Title: Anionic metabolites in EDTA plasma from healthy children and adolescents (negative-mode reversed-phase LC-MS)

Fasting EDTA plasma was taken from children and adolescents free of autoimmune, rheumatologic and organic gastrointestinal disease as controls for a study of juvenile idiopathic arthritis. Methanol extracts were run by untargeted reversed-phase LC-MS/MS in negative ion mode, which favours acidic compounds such as free fatty acids, organic acids, bile acids and sulfated steroids.

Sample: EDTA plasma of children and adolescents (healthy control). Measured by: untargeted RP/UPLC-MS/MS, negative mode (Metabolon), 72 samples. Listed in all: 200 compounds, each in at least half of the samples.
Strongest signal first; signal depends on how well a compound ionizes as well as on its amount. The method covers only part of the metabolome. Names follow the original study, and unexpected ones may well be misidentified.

1. Oleic acid or Vaccenic acid
2. Palmitic acid
3. Linoleic acid
4. Stearic acid
5. Citric acid
6. Palmitoleic acid
7. Uric acid
8. FA 18:3
9. p-Cresol sulfate
10. Myristic acid
11. 1,5-Anhydroglucitol
12. 4-Methyl-2-oxopentanoic acid
13. Sulfate (tentative)
14. Arachidonic acid
15. 3-Methyl-2-oxopentanoic acid
16. Phenol sulfate
17. FA 17:0
18. Histidine
19. Aconitic acid
20. DHEA sulfate
21. FA 12:0
22. FA 20:1
23. Glycochenodeoxycholic acid
24. Pentadecanoic acid
25. 3-Methyl-2-oxobutanoic acid
26. 2-Hydroxypalmitic acid
27. FA 20:2
28. FA 20:3
29. Indoxyl sulfate
30. DHA
31. Malic acid
32. Uridine
33. LPC 16:0 (tentative)
34. FA 14:1
35. Pyroglutamic acid
36. Hippuric acid
37. FA 17:1
38. FA 20:0
39. FA 22:5
40. Androstenediol disulfate: found in 70 of 72
41. Oxalic acid
42. Androsterone sulfate: found in 70 of 72
43. FA 22:4: found in 71 of 72
44. 3-(4-Hydroxyphenyl)lactic acid
45. CMPF (tentative)
46. Phenylacetylglutamine
47. Glycerol
48. N1-Methyl-2-pyridone-5-carboxamide
49. FA 10:0
50. 2-Hydroxystearic acid
51. Pseudouridine
52. Indolelactic acid
53. FA 19:1
54. Catechol sulfate: found in 61 of 72
55. Octadecenedioic acid
56. FA 8:0
57. MG 16:0: found in 71 of 72
58. FA 14:2 (tentative)
59. MG 18:1
60. Methyl 4-hydroxybenzoate sulfate: found in 70 of 72
61. 4-Methylcatechol sulfate: found in 55 of 72
62. LPI 20:4 (tentative)
63. MG 18:2
64. FA 10:1 (tentative)
65. Pregnenediol sulfate (tentative)
66. Glycocholic acid: found in 62 of 72
67. FA 16:2: found in 71 of 72
68. Pantothenic acid
69. 3-Hydroxyisovaleric acid
70. Epiandrosterone sulfate: found in 68 of 72
71. Glycocholenic acid sulfate (tentative)
72. 3beta,7alpha-Dihydroxy-5-cholestenoic acid
73. EPA
74. Pregnenetriol disulfate (tentative)
75. Taurochenodeoxycholic acid: found in 71 of 72
76. 4-Vinylphenol sulfate: found in 69 of 72
77. LPI 18:0
78. FA 12:1
79. 5,6-Dihydrouridine
80. LPI 18:2 (tentative)
81. Pregnenetriol sulfate (tentative): found in 71 of 72
82. FA 11:1
83. N-Acetylthreonine
84. 7alpha-Hydroxy-3-oxo-4-cholestenoic acid
85. Nonanoic acid: found in 71 of 72
86. 2,3-Dihydroxy-5-methylthio-4-pentenoic acid (tentative)
87. Glycolithocholic acid sulfate (tentative): found in 71 of 72
88. Isovaleric acid
89. 4-Hydroxychlorothalonil
90. Nonadecanoic acid
91. FA 20:1;DC (tentative): found in 71 of 72
92. FA 12:1 (tentative): found in 68 of 72
93. FA 22:1
94. 16alpha-Hydroxy DHEA 3-sulfate: found in 66 of 72
95. FA 6:0
96. Indoleacetic acid
97. 13-HODE or 9-HODE: found in 71 of 72
98. 2-O-Methylascorbic acid
99. 2-Hydroxyphytanic acid (tentative)
100. N-Formylmethionine
101. Glycoursodeoxycholic acid: found in 60 of 72
102. Benzoic acid
103. FA 12:2 (tentative)
104. Butyric acid or Isobutyric acid: found in 67 of 72
105. Thymol sulfate: found in 52 of 72
106. 3beta-Hydroxy-5-cholestenoic acid
107. 2-Hydroxydecanoic acid
108. Indolepropionic acid: found in 61 of 72
109. Phytanic acid
110. LPE 18:0 (tentative)
111. 4-Allylphenol sulfate: found in 66 of 72
112. Androstenediol monosulfate: found in 61 of 72
113. cis-3,4-Methyleneheptanoic acid
114. 3-Hydroxy-2-ethylpropionic acid
115. Tartronic acid: found in 69 of 72
116. 3-Hydroxytetradecanoic acid: found in 71 of 72
117. Phenyllactic acid
118. Hypoxanthine
119. 5-Methyluridine
120. Stearidonic acid: found in 70 of 72
121. 5alpha-Androstane-3beta,17beta-diol disulfate: found in 63 of 72
122. Eicosanedioic acid
123. CMPF
124. Octadecadienedioic acid (tentative): found in 71 of 72
125. LPI 18:1: found in 71 of 72
126. Pregnenolone sulfate
127. Cortisol
128. Taurocholenate sulfate (tentative)
129. Hydroxy-CMPF (tentative)
130. Tyrosine O-sulfate
131. Tridecenedioic acid (tentative)
132. FA 19:0
133. 3-Methylxanthine: found in 60 of 72
134. 9-Hydroxystearic acid: found in 66 of 72
135. 16-Hydroxypalmitic acid
136. 4-Hydroxyhippuric acid
137. 3-Hydroxydecanoic acid
138. Guaiacol sulfate: found in 56 of 72
139. Octadecanedioic acid: found in 69 of 72
140. 5alpha-Pregnane-3beta,20alpha-diol disulfate: found in 71 of 72
141. FA 22:2
142. Glycochenodeoxycholic acid 3-sulfate: found in 59 of 72
143. 2-Hydroxynervonic acid (tentative): found in 71 of 72
144. 3-Hydroxyoctanoic acid: found in 71 of 72
145. 2-Hydroxyisocaproic acid
146. Taurocholic acid: found in 71 of 72
147. Palmitoyl ethanolamide
148. Hexadecanedioic acid
149. Taurolithocholic acid 3-sulfate: found in 68 of 72
150. 6-Hydroxyindole sulfate: found in 47 of 72
151. 2-Hydroxy-3-methylvaleric acid
152. gamma-CEHC: found in 67 of 72
153. LPG 18:1 (tentative): found in 49 of 72
154. FA 16:1;DC (tentative): found in 65 of 72
155. Glycodeoxycholic acid 3-sulfate: found in 59 of 72
156. Tetradecanedioic acid: found in 70 of 72
157. 3-Methoxycatechol sulfate: found in 41 of 72
158. 2-Hydroxylauric acid: found in 71 of 72
159. Dodecanedioic acid
160. 4-Ethylphenyl sulfate: found in 57 of 72
161. 21-Hydroxypregnenolone disulfate: found in 62 of 72
162. LPI 16:0: found in 69 of 72
163. Dopamine 3-O-sulfate: found in 52 of 72
164. trans-3,4-Methyleneheptanoic acid: found in 64 of 72
165. 2-Hydroxyoctanoic acid: found in 71 of 72
166. LPG 18:2 (tentative): found in 71 of 72
167. Cholic acid: found in 56 of 72
168. 3-Methylcatechol sulfate: found in 42 of 72
169. 2-Aminophenol sulfate: found in 41 of 72
170. N-Acetyl-beta-alanine: found in 71 of 72
171. 6-Oxopiperidine-2-carboxylic acid: found in 70 of 72
172. 3-Hydroxypyridine sulfate: found in 40 of 72
173. 3-Hydroxydodecanoic acid
174. FA 7:0: found in 71 of 72
175. 2-Naphthol sulfate: found in 49 of 72
176. FA 10:1: found in 69 of 72
177. Propyl 4-hydroxybenzoate sulfate: found in 42 of 72
178. Tetradecadienedioic acid (tentative): found in 65 of 72
179. N-Palmitoylglycine: found in 70 of 72
180. 9,10-DiHOME: found in 64 of 72
181. Valylglycine: found in 66 of 72
182. 5alpha-Pregnane-3beta,20alpha-diol monosulfate: found in 52 of 72
183. Vanillylmandelic acid: found in 57 of 72
184. 4-Allylcatechol sulfate: found in 42 of 72
185. 12,13-DiHOME: found in 59 of 72
186. 4-Chlorobenzoic acid: found in 68 of 72
187. Metabolonic lactone sulfate: found in 54 of 72
188. FA 12:1;DC (tentative): found in 69 of 72
189. 1-Methylxanthine: found in 44 of 72
190. MG 18:3: found in 51 of 72
191. Salicyluric acid: found in 43 of 72
192. N-Formylphenylalanine: found in 63 of 72
193. 1,7-Dimethyluric acid: found in 38 of 72
194. Isobutyrylglycine: found in 58 of 72
195. Pantoic acid: found in 42 of 72
196. 4-Vinylguaiacol sulfate: found in 38 of 72
197. Vanilloylglycine: found in 37 of 72
198. 3-Hydroxydodecanedioic acid (tentative): found in 48 of 72
199. MG 20:4: found in 38 of 72
200. 2-Butenoylglycine: found in 40 of 72

Free fatty acids dominate the upper ranks, led by oleic/vaccenic, palmitic, linoleic and stearic acids, with citrate and urate also prominent. Gut microbial co-metabolites such as p-cresol sulfate, phenol sulfate, indoxyl sulfate and hippurate appear alongside adrenal steroid sulfates like DHEA sulfate and androsterone sulfate.